**CNAG_04011 – Large subunit ribosomal protein L37a, Cryptococcus neoformans [J9VJC5]**

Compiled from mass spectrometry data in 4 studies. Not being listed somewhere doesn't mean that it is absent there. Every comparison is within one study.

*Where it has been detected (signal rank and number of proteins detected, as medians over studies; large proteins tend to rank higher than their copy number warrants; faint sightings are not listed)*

cultured cells; rank 170 of 2700 (3 studies, 58 to 240)

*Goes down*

latent isolate UgCl223 vs reference strain KN99α [Cryptococcus neoformans serotype A strains cultured in YPD broth]: 2.6× (n=4)

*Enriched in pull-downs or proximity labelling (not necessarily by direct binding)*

Dnj4-HA pull-down vs untagged wild-type control [anti-HA pull-downs from Cryptococcus neoformans var. grubii H99 cells grown in YPD]: 2.2× (n=2)